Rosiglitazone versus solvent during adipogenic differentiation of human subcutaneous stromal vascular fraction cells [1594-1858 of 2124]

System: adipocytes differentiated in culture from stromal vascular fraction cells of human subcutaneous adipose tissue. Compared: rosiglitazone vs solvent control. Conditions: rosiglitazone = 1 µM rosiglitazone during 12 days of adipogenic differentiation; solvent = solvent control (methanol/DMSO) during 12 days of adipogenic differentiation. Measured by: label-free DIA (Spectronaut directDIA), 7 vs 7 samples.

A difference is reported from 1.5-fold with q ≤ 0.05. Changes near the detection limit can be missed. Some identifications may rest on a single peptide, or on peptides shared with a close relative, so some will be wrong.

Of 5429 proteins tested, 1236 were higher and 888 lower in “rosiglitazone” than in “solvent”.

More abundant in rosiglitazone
* SULT1A3: 2.2×, 6/7 agree
* RAB2B: 2.2×, 7/7 agree
* ESYT1: 2.2×, 7/7 agree
* MRPL24: 2.2×, 7/7 agree
* SLC67A1: 2.2×, 7/7 agree
* MRPS35: 2.2×, 7/7 agree
* NDUFA12: 2.2×, 7/7 agree
* ME2: 2.2×, 7/7 agree
* TMEM11: 2.2×, 7/7 agree
* MIPEP: 2.2×, 7/7 agree
* MRPL41: 2.2×, 7/7 agree
* NDUFA7: 2.2×, 6/6 agree
* PPA1: 2.2×, 7/7 agree
* RMDN2: 2.2×, 7/7 agree
* MRPL15: 2.2×, 6/6 agree
* SCP2: 2.2×, 7/7 agree
* NDUFB9: 2.2×, 7/7 agree
* TK2: 2.2×, 7/7 agree
* RCC1L: 2.2×, 5/5 agree
* MRPL19: 2.2×, 7/7 agree
* MTHFS: 2.2×, 7/7 agree
* DUS2: 2.2×, 3/3 agree
* CES1P1: 2.2×, 7/7 agree
* MFN2: 2.2×, 7/7 agree
* RTN1: 2.2×, 7/7 agree
* PAAF1: 2.2×, 7/7 agree
* AASS: 2.2×, 7/7 agree
* CMTM7: 2.2×, 5/5 agree
* COX7A1: 2.2×, 7/7 agree
* UQCRB: 2.2×, 7/7 agree
* MRPL38: 2.2×, 7/7 agree
* PRKACA: 2.2×, 7/7 agree
* MRPS18A: 2.2×, 7/7 agree
* FAM210B: 2.2×, 4/4 agree
* FAM136A: 2.2×, 5/5 agree
* MT-ND4: 2.2×, 7/7 agree
* DIP2C: 2.2×, 7/7 agree
* SLC25A15: 2.2×, 7/7 agree
* DBI: 2.2×, 6/7 agree
* CLSTN1: 2.2×, 7/7 agree
* WDR43: 2.2×, 6/6 agree
* ENPP1: 2.1×, 7/7 agree
* PPP6R2: 2.1×, 7/7 agree
* NLRX1: 2.1×, 7/7 agree
* SUGP2: 2.1×, 7/7 agree
* RB1: 2.1×, 4/4 agree
* ADI1: 2.1×, 7/7 agree
* MRPS2: 2.1×, 7/7 agree
* PIGU: 2.1×, 7/7 agree
* GPX4: 2.1×, 7/7 agree
* TOMM70: 2.1×, 7/7 agree
* SELENOI: 2.1×, 7/7 agree
* PHLDA3: 2.1×, 6/7 agree
* MRPS31: 2.1×, 7/7 agree
* TBRG4: 2.1×, 7/7 agree
* SIRT2: 2.1×, 7/7 agree
* MRPL2: 2.1×, 5/5 agree
* FAHD2A: 2.1×, 7/7 agree
* SELENOT: 2.1×, 7/7 agree
* SLC25A3: 2.1×, 7/7 agree
* VMA12: 2.1×, 4/4 agree
* CLPX: 2.1×, 7/7 agree
* DCAF1: 2.1×, 7/7 agree
* CD46: 2.1×, 7/7 agree
* WDR48: 2.1×, 7/7 agree
* OXCT1: 2.1×, 7/7 agree
* PCBP3: 2.1×, 6/6 agree
* DHTKD1: 2.1×, 5/5 agree
* AUP1: 2.1×, 7/7 agree
* TMEM223: 2.1×, 7/7 agree
* JAGN1: 2.1×, 7/7 agree
* APOL3: 2.1×, 4/5 agree
* NDUFA9: 2.1×, 7/7 agree
* DDHD2: 2.1×, 6/6 agree
* TMEM14C: 2.1×, 7/7 agree
* MRPL44: 2.1×, 7/7 agree
* TMEM127: 2.1×, 5/5 agree
* CACYBP: 2.1×, 7/7 agree
* BNIP3: 2.1×, 6/7 agree
* IGSF8: 2.1×, 7/7 agree
* CHCHD6: 2×, 7/7 agree
* SUMF1: 2×, 7/7 agree
* DMXL1: 2×, 7/7 agree
* IRS2: 2×, 7/7 agree
* CYB5B: 2×, 7/7 agree
* LDAH: 2×, 7/7 agree
* NIPSNAP1: 2×, 7/7 agree
* ITPR2: 2×, 7/7 agree
* NDUFB3: 2×, 7/7 agree
* INPP5K: 2×, 7/7 agree
* CNBP: 2×, 6/7 agree
* SLC66A3: 2×, 7/7 agree
* MRPL49: 2×, 7/7 agree
* STK39: 2×, 7/7 agree
* YME1L1: 2×, 7/7 agree
* NME3: 2×, 7/7 agree
* PRDX3: 2×, 7/7 agree
* PHYKPL: 2×, 7/7 agree
* CPOX: 2×, 7/7 agree
* C11orf54: 2×, 7/7 agree
* RNF14: 2×, 7/7 agree
* NEDD4L: 2×, 7/7 agree
* MFN1: 2×, 6/7 agree
* NUDT2: 2×, 7/7 agree
* GRHPR: 2×, 7/7 agree
* SHPK: 2×, 7/7 agree
* LRPPRC: 2×, 7/7 agree
* HTT: 2×, 7/7 agree
* PNPT1: 2×, 7/7 agree
* YWHAG: 2×, 7/7 agree
* CERS6: 2×, 3/3 agree
* C17orf75: 2×, 3/3 agree
* TFB1M: 2×, 7/7 agree
* UBE2D3: 2×, 6/7 agree
* GRB10: 2×, 5/6 agree
* MRPS27: 2×, 7/7 agree
* ABCD1: 2×, 7/7 agree
* MRPS30: 2×, 7/7 agree
* ATP5MF: 2×, 7/7 agree
* SRPX: 2×, 7/7 agree
* FASTKD2: 2×, 6/6 agree
* SUPV3L1: 2×, 7/7 agree
* GADD45GIP1: 2×, 7/7 agree
* PISD: 2×, 6/6 agree
* PMVK: 2×, 7/7 agree
* IRF3: 2×, 6/7 agree
* PREB: 2×, 7/7 agree
* SEC61B: 2×, 7/7 agree
* MRPL12: 2×, 5/7 agree
* PIGT: 2×, 7/7 agree
* FADS3: 1.9×, 7/7 agree
* CHPT1: 1.9×, 5/6 agree
* MANBAL: 1.9×, 7/7 agree
* NFU1: 1.9×, 7/7 agree
* PRKCD: 1.9×, 7/7 agree
* SFT2D3: 1.9×, 6/6 agree
* HSPG2: 1.9×, 7/7 agree
* GPI: 1.9×, 7/7 agree
* GCLC: 1.9×, 7/7 agree
* SDK1: 1.9×, 5/5 agree
* NATD1: 1.9×, 7/7 agree
* CD163: 1.9×, 5/6 agree
* DIABLO: 1.9×, 7/7 agree
* PTCD3: 1.9×, 7/7 agree
* FCGRT: 1.9×, 7/7 agree
* STEAP3: 1.9×, 7/7 agree
* SLC25A46: 1.9×, 7/7 agree
* MRPS15: 1.9×, 7/7 agree
* GLRX: 1.9×, 5/7 agree
* ANK2: 1.9×, 7/7 agree
* STAT3: 1.9×, 7/7 agree
* MRPL35: 1.9×, 7/7 agree
* ARMC1: 1.9×, 7/7 agree
* QPCTL: 1.9×, 7/7 agree
* ST3GAL4: 1.9×, 3/3 agree
* FAM241A: 1.9×, 7/7 agree
* FLAD1: 1.9×, 7/7 agree
* UGP2: 1.9×, 7/7 agree
* AARS2: 1.9×, 7/7 agree
* ELAC2: 1.9×, 7/7 agree
* GLIPR2: 1.9×, 7/7 agree
* MRPL11: 1.9×, 7/7 agree
* ABCA1: 1.9×, 7/7 agree
* MRPS24: 1.9×, 7/7 agree

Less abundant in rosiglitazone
* CBX1: 1.6×, 7/7 agree
* EMD: 1.6×, 7/7 agree
* ATE1: 1.6×, 6/7 agree
* USP8: 1.6×, 7/7 agree
* MAPK3: 1.6×, 7/7 agree
* FAM98B: 1.6×, 6/7 agree
* GSTO1: 1.6×, 7/7 agree
* GAA: 1.6×, 7/7 agree
* ELOB: 1.6×, 6/7 agree
* EEF1B2: 1.6×, 7/7 agree
* CALHM5: 1.6×, 6/7 agree
* TRIM47: 1.6×, 7/7 agree
* JAK1: 1.6×, 7/7 agree
* SMC3: 1.6×, 7/7 agree
* HEXA: 1.6×, 7/7 agree
* DIAPH1: 1.6×, 7/7 agree
* SRM: 1.6×, 7/7 agree
* RCC2: 1.6×, 7/7 agree
* PXK: 1.6×, 6/7 agree
* SH2D4A: 1.6×, 6/6 agree
* GATAD2B: 1.5×, 7/7 agree
* IQGAP1: 1.5×, 7/7 agree
* ENG: 1.5×, 7/7 agree
* DAB2IP: 1.5×, 7/7 agree
* F8: 1.5×, 7/7 agree
* MAP1S: 1.5×, 7/7 agree
* PTPRS: 1.5×, 5/7 agree
* ILKAP: 1.5×, 6/7 agree
* ELMO2: 1.5×, 7/7 agree
* LIG3: 1.5×, 6/7 agree
* ASMTL: 1.5×, 7/7 agree
* CD2AP: 1.5×, 7/7 agree
* OSTF1: 1.5×, 7/7 agree
* STK38: 1.5×, 6/6 agree
* FKBP7: 1.5×, 7/7 agree
* CLTB: 1.5×, 6/7 agree
* PHAX: 1.5×, 7/7 agree
* BCL9L: 1.5×, 5/5 agree
* RDX: 1.5×, 7/7 agree
* PPP4R1: 1.5×, 7/7 agree
* PFKP: 1.5×, 6/7 agree
* SNX12: 1.5×, 7/7 agree
* PCNP: 1.5×, 7/7 agree
* DAAM1: 1.5×, 6/6 agree
* ARFGAP3: 1.5×, 7/7 agree
* HOOK3: 1.5×, 7/7 agree
* RNF31: 1.5×, 7/7 agree
* ARFGAP1: 1.5×, 7/7 agree
* COPS8: 1.5×, 7/7 agree
* TLN1: 1.5×, 7/7 agree
* ARPC3: 1.5×, 7/7 agree
* COMMD9: 1.5×, 5/7 agree
* RAP2C: 1.5×, 4/5 agree
* IRAK4: 1.5×, 6/6 agree
* UBTF: 1.5×, 7/7 agree
* WASHC2A: 1.5×, 7/7 agree
* ALDH1L2: 1.5×, 7/7 agree
* HVCN1: 1.5×, 5/6 agree
* ARSB: 1.5×, 7/7 agree
* AMPD2: 1.5×, 7/7 agree
* TTC7A: 1.5×, 7/7 agree
* UGDH: 1.5×, 7/7 agree
* DCPS: 1.5×, 7/7 agree
* YIF1A: 1.5×, 7/7 agree
* PRPSAP1: 1.5×, 7/7 agree
* H1-5: 1.5×, 7/7 agree
* TBCB: 1.5×, 7/7 agree
* AEBP1: 1.5×, 5/7 agree
* SMARCE1: 1.5×, 6/7 agree
* BAIAP2: 1.5×, 7/7 agree
* COMMD4: 1.5×, 7/7 agree
* GSN: 1.5×, 7/7 agree
* MIER1: 1.5×, 5/5 agree
* GMPS: 1.5×, 7/7 agree
* PTGFRN: 1.5×, 7/7 agree
* MICALL2: 1.5×, 7/7 agree
* HTRA1: 1.5×, 7/7 agree
* HMGB3: 1.5×, 7/7 agree
* RBBP4: 1.5×, 7/7 agree
* ACTR3: 1.5×, 7/7 agree
* AFAP1: 1.5×, 7/7 agree
* PGM3: 1.5×, 7/7 agree
* TBC1D2B: 1.5×, 6/7 agree
* EML4: 1.5×, 7/7 agree
* PDGFRA: 1.5×, 7/7 agree
* MAN2B2: 1.5×, 7/7 agree
* MED1: 1.5×, 6/7 agree
* STING1: 1.5×, 6/7 agree
* NOP9: 1.5×, 4/4 agree
* ARHGAP35: 1.5×, 6/7 agree
* RBM10: 1.5×, 7/7 agree
* MAT2B: 1.5×, 7/7 agree
* YLPM1: 1.5×, 6/6 agree
* CRTAP: 1.5×, 7/7 agree
* RABGEF1: 1.5×, 7/7 agree
* HP1BP3: 1.5×, 7/7 agree
* COTL1: 1.5×, 6/7 agree
* PFDN1: 1.5×, 6/7 agree
* VASP: 1.5×, 7/7 agree
* CD2BP2: 1.5×, 7/7 agree
* PDCD6: 1.5×, 6/7 agree